== Eif3h, Eukaryotic translation initiation factor 3 subunit H, Rattus norvegicus [Q6P9U8] ==

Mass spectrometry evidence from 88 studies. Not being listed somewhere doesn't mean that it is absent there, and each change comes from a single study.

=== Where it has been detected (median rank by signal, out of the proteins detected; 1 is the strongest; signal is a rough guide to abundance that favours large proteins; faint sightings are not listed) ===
heart primordium — no. 330 of 7200 (1 study)
primitive heart tube — no. 460 of 7100 (1 study)
submandibular gland — no. 400 of 4700 (1 study)
cultured neuronal cells — no. 600 of 6300 (1 study)
PC12 cells — no. 510 of 3600 (3 studies, 420 to 730)
prostate — no. 550 of 3900 (1 study)
INS-1E cells — no. 750 of 6300 (2 studies, 600 to 890)
atrial cardiomyocytes — no. 630 of 4400 (1 study)
spermatids — no. 630 of 4200 (1 study)
spermatocytes — no. 670 of 4300 (1 study)
NR8383 cells — no. 810 of 6000 (1 study)
INS-1 cells — no. 750 of 5000 (1 study)
Sertoli cells — no. 750 of 4400 (1 study)
RCS cells — no. 670 of 3400 (1 study)
astrocytes — no. 760 of 3700 (1 study)
R28 cells — no. 820 of 4200 (1 study)
right ventricle — no. 970 of 5300 (1 study)
left atrium — no. 1000 of 5600 (1 study)
INS-1 832/13 cells — no. 760 of 3200 (1 study)
oligodendrocyte precursor cells — no. 790 of 3400 (1 study)
left ventricle — no. 1000 of 5400 (1 study)
right atrium — no. 1100 of 5700 (1 study)
neurointermediate lobe of pituitary — no. 1200 of 7400 (2 studies, 1200 to 1300)
cerebellar white matter — no. 1000 of 4900 (1 study)
cerebellum molecular layer — no. 1100 of 5100 (1 study)
cardiomyocyte-neuron co-culture — no. 750 of 2500 (1 study)
ovary — no. 750 of 2400 (1 study)
medial prefrontal cortex — no. 1100 of 4500 (1 study)
cardiomyocytes — no. 1000 of 4000 (3 studies, 1000 to 1300)
lateral septum — no. 1000 of 3800 (1 study)
thymus — no. 1000 of 3800 (1 study)
bone marrow mesenchymal stromal cells — no. 1400 of 7300 (1 study)
skin — no. 500 of 780 (1 study)
heart — no. 1200 of 4200 (9 studies, middle half 1100 to 1700)
cardiac fibroblasts — no. 990 of 2800 (1 study)
trigeminal ganglion — no. 1300 of 4800 (1 study)
testis — no. 1000 of 3000 (4 studies, 1000 to 1900)
cortical neurons — no. 1300 of 4700 (1 study)
spleen — no. 1000 of 2600 (1 study)
spinal cord — no. 1500 of 5500 (4 studies, 1400 to 2100)
primary hepatocytes — no. 1000 of 2200 (1 study)
kidney tubules — no. 1800 of 5900 (1 study)
liver — no. 1300 of 3000 (12 studies, middle half 1100 to 1600)
glomerulus — no. 1800 of 6200 (1 study)
cerebral cortex — no. 1500 of 3900 (1 study)
blood — no. 930 of 1400 (1 study)
lung — no. 1800 of 5100 (3 studies, 1200 to 1900)
kidney — no. 1700 of 4000 (6 studies, 1300 to 2300)
heart left ventricle — no. 1600 of 3300 (4 studies, 1300 to 1900)
visual cortex — no. 1200 of 1900 (1 study)
skeletal muscle — no. 1500 of 2600 (2 studies, 1100 to 1800)
hippocampus — no. 2000 of 4400 (9 studies, middle half 1300 to 2200)
colon — no. 1300 of 1800 (1 study)
brain — no. 1700 of 3000 (6 studies, 1200 to 2700)
frontal cortex — no. 2400 of 5800 (2 studies, 2000 to 2800)
heart ventricle — no. 1500 of 2100 (1 study)
nucleus accumbens — no. 2800 of 5900 (2 studies, 2400 to 3200)
medial amygdala — no. 2700 of 4500 (1 study)

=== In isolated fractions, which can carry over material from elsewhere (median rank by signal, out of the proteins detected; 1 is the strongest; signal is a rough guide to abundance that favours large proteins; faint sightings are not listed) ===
INS-1E cells, membranes — no. 560 of 9300 (1 study)
INS-1E cells, cytoplasm — no. 740 of 6800 (1 study)
INS-1E cells, nucleus — no. 930 of 9300 (1 study)
PC12 cells, culture medium — no. 440 of 1900 (1 study)
cultured neuronal cells, culture medium — no. 570 of 2900 (1 study)

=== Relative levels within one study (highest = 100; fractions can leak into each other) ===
testis 100, liver 88, spleen 80, kidney 67, down to heart 37

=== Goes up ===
angiotumoroid (tumor cells plus microvascular fragments) vs tumor cell spheroid, in angiotumoroids of primary rat breast tumor cells co-cultured with adipose-derived microvascular fragments in low-attachment culture vs spheroids of primary rat breast tumor cells grown in low-attachment culture: 1.5-fold (n=4)

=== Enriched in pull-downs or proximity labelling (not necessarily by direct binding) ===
AKAP2 immunoprecipitation vs control IgG, in anti-AKAP2 immunoprecipitations from primary rat cardiac fibroblasts: 4.9-fold (n=3)

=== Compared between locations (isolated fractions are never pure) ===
skeletal muscle vs liver, both fresh frozen, in Rattus norvegicus: 1.8-fold lower (n=4)